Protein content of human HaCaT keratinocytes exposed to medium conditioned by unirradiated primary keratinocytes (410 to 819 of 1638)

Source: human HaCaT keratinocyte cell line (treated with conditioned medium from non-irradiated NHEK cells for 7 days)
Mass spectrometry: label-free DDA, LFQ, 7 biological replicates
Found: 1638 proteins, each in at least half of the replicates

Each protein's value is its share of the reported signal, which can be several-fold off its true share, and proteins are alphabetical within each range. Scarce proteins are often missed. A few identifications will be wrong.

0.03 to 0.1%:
ACLY; AK1; AK2; ALYREF; ANXA11; ANXA3; APEX1; ARCN1; ATP1A1; ATP5PD; BOLA2; BUB3; CA2; CAPZB; CAST; CD59; CHCHD2/CHCHD2P9; CHORDC1; CLTB; CNN2; COX5B; CPNE3; CSNK2A1/CSNK2A3; CTNNA1; CYCS; DDB1; DDOST.
DDT/DDTL; DDX1; DNAJA2; DSP; EEF1A2; EFHD2; EIF3B; EIF3F; EIF4G1; EIF5; ERP29; ETFA; FKBP4; GARS1; GART; GGCT; GLO1; GSTO1; H2AZ2/H2AZ1; HADHB; HLA-A; HNRNPH3; HYOU1; IDH1; IDH3A; ILF2; ILF3.
IMPDH2; IQGAP1; ITGB4; KARS1; KHSRP; KRT4; KRT9; LAMA3; LAMB3; LAMC2; LAMP1; LIMA1; LMNB1; MAT2A; MCM4; MDH1; MRTO4; MTAP; MTPN; MYDGF; NARS1; NASP; NPM3; NUDC; NUDT21; OAT; OLA1.
PABPC4; PAFAH1B2; PAICS; PDIA4; PGD; PNP; PPP1CA; PRDX3; PRPS2; PSMB4; PSMC4; PSMD11; PSMD4; PUF60; PYGB; RALY; RBBP4; RBM14; RBM8A; RCC1; RCN1; RPS29; RUVBL2; SEPTIN7; SF1; SF3B2; SNRPB/SNRPN.
SPTAN1; SRP14; SRP9; SSBP1; SSRP1; STRAP; TAF15; TARDBP; TJP2; TMOD3; TPM2; TXNL1; U2AF2; UBE2L3/UBE2L5; UBQLN1; UQCRC1; UQCRC2.

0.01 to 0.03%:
AARS1; ABCE1; ACADVL; ACAT1; ACAT2; ACO2; ACOT7; ACTL6A; ACTR1A; ACTR2; ACTR3; ADSS2; AIMP1; AIMP2; AKR1A1; AKR1B1; ANP32E; ANXA4; ANXA7.
APMAP; ARHGAP1; ARHGDIB; ARPC1B; ARPC3; ARPC5; ARPC5L; ATP5F1C; ATP5PB; ATP5PF; BCCIP; BCLAF1; BID; BSG; CALU; CAPG; CAPN1; CAPN2; CAT.
CAVIN3; CBR1; CDC42; CDK1; CHMP4A; CHMP4B; CLNS1A; CMPK1; CNBP; CNDP2; CNPY2; COMT; COPA; COPB1; COPB2; COPE; COPG1; COPZ1; CORO1B.
CORO1C; COX6B1; CPSF6; CRIP2; CTNNB1; CTSB; DARS1; DAZAP1; DBNL; DDX17; DDX21; DDX6; DEK; DLD; DLST; DNAJA1; DNAJC8; DPP3; DYNC1H1.
DYNLRB1; ECHS1; EFTUD2; EHD1; EHD4; EIF1AX/EIF1AY; EIF2S2; EIF3C/EIF3CL; EIF3D; EIF3E; EIF3G; EIF3H; EIF3J; EIF3L; EIF3M; EIF4A3; EIF4E; ELAVL1; EPRS1.
ERO1A; ETFB; FAM83H; FARSA; FBL; FDPS; FEN1; FKBP3; FTH1; FUBP3; G3BP2; G6PD; GNB1; GNB2; GNPDA1; GOT1; GRPEL1; GRSF1; GSN.
GSPT1; GSR; GSS; GTF2F2; HADH; HADHA; HDAC1; HDLBP; HNRNPA0; HNRNPH2; HNRNPUL2; HPRT1; HSD17B10; HSD17B12; IARS1; IFI16; IPO4; IPO7; IRF6.
IVL; JPT2; KPNA2; KRT10; LAD1; LGALS3; LMNB2; LRPPRC; LYPLA1; LYPLA2; MACROH2A1; MAGOH/MAGOHB; MAP2K1; MCM2; MCM3; MCM6; MCM7; METAP2; MIX23.
MRPL12; MTHFD1; MVP; MYO1B; NANS; NAPA; NEDD8; NHERF1; NIT2; NOLC1; NPEPPS; NQO1; NUDT5; NUP93; NUTF2; OSTF1; OTUB1; PABPN1; PAFAH1B1.
PAK2; PARP1; PCMT1; PCNP; PDXK; PFDN2; PFDN5; PFKP; PGLS; PHPT1; PIR; PITPNB; PKP3; PML; PPIL1; PPP2R2A; PRDX4; PRPF8; PRXL2A.
PSAP; PSMB2; PSMB3; PSMC1; PSMC2; PSMC3; PSMC5; PSMC6; PSMD1; PSMD12; PSMD13; PSMD14; PSMD7; PSME3; PSPC1; PTGES2; PXN; PYCARD; PYGL.
RAB11B/RAB11A; RAB14; RAB1B; RAB7A; RAC1/RAC3; RALA; RANGAP1; RCC2; RHOA; RNPEP; RPL36AL/RPL36A; RPN1; RSL1D1; RTCB; RTN4; RTRAF; SAFB; SAFB2; SARG.
SCP2; SEPTIN2; SEPTIN9; SERPINB13; SERPINB6; SF3A1; SF3A3; SF3B3; SF3B4; SHMT2; SKIC8; SKP1; SLIRP; SMAP; SMC2; SNRNP70; SNRPA; SNRPC; SNRPG/SNRPGP15.
SORD; SQSTM1; SRI; SRM; SRSF9; STMN1; SUGT1; SUPT16H; TARS1; TAX1BP3; TFG; TNKS1BP1; TNPO1; TOMM34; TPD52; TRA2B; TRAP1; TRIM25; TRMT112.
TTLL12; TUBB3; TXNDC5; U2AF1; UBE2I; UBE2N; UBE2V1; UBXN1; UCHL3; UFM1; UQCRFS1/UQCRFS1P1; UQCRH; USP5; VASP; WDR5; WDR77; XPO1; ZNF207; ZYX.